== Sus scrofa Dermatopontin (DPT) ==

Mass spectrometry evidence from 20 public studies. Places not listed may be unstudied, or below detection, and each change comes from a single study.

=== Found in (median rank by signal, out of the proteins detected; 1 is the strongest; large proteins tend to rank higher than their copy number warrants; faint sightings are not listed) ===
- lung | rank 120 of 4600 (1 study)
- artery | rank 120 of 2100 (1 study)
- small intestine submucosa | rank 140 of 1300 (1 study)
- longissimus dorsi muscle | rank 450 of 5100 (1 study)
- endometrium | rank 540 of 5100 (1 study)
- breast | rank 360 of 2200 (1 study)
- lung | rank 650 of 4200 (2 studies, 410 to 890)
- heart | rank 500 of 2400 (1 study)
- skeletal muscle | rank 450 of 1900 (2 studies, 430 to 470)
- lung lower lobe | rank 640 of 3200 (1 study)
- lung upper lobe | rank 750 of 2900 (1 study)
- vocal fold | rank 550 of 1600 (1 study)
- blood plasma | rank 450 of 1000 (1 study)
- glomerulus | rank 660 of 1400 (1 study)
- pancreas | rank 1500 of 6500 (2 studies, 1200 to 1800)
- heart left ventricle | rank 1200 of 2400 (2 studies, 670 to 1800)
- fermented sausage (Sus scrofa with Lactococcus lactis) | rank 1100 of 1900 (1 study)
- granulosa cells | rank 1400 of 3100 (1 study)
- liver | rank 2100 of 5600 (1 study)

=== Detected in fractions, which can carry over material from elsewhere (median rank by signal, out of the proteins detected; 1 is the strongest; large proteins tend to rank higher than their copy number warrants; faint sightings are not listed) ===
- small intestine, extracellular matrix | rank 7 of 700 (1 study)
- stomach, extracellular matrix | rank 21 of 560 (1 study)
- breast, decellularized extracellular matrix | rank 41 of 1300 (1 study)
- skin, decellularized extracellular matrix | rank 7 of 22 (1 study)
- small intestine, decellularized extracellular matrix | rank 33 of 320 (1 study)
- artery, decellularized extracellular matrix | rank 180 of 2400 (1 study)
- stomach, decellularized extracellular matrix | rank 67 of 310 (1 study)